== Homo sapiens SLC45A3 – Solute carrier family 45 member 3 ==

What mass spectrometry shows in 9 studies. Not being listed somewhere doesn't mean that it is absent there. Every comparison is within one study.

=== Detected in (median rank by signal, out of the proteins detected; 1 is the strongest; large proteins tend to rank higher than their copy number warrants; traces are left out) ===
  sperm: no. 3700 of 6800 (2 studies, 3400 to 3900)
  PSN1 cells: no. 5200 of 8900 (1 study)
  MDA-MB-468 cells: no. 7400 of 11000 (1 study)

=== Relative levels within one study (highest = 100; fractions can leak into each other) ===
  COG-LL-356h cells 100, CCRF-SB cells 70, RPMI-8402 cells 55, TALL-104 cells 50, down to ALL-PO cells 14

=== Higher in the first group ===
  human 22Rv1 prostate cancer cells vs human RWPE-1 benign prostate epithelial cells; 22Rv1 prostate cancer cells vs benign RWPE-1 cells, both in MEM: quantified only in 22Rv1 (n=3)
  human Calu-3 lung adenocarcinoma cells; ancestral SARS-CoV-2 (3 days) vs not infected: 1.4× (n=3)
  human LNCaP prostate cancer cells vs human RWPE-1 benign prostate epithelial cells; LNCaP prostate cancer cells vs benign RWPE-1 cells, both in MEM: quantified only in LNCaP (n=3)
  human LNCaP cells grown in charcoal-stripped serum medium; 10 nM R1881 vs ethanol vehicle: 6.2× (n=3)
  human VCaP prostate cancer cells after 2 days in hormone-deprived medium; 1 nM R1881 for 28 h vs DMSO: 2.7× (n=3)

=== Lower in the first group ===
  patient-derived organoids from metastatic prostate cancer (line B110L); olaparib plus abiraterone (24 h) vs untreated: 1.9× (n=2)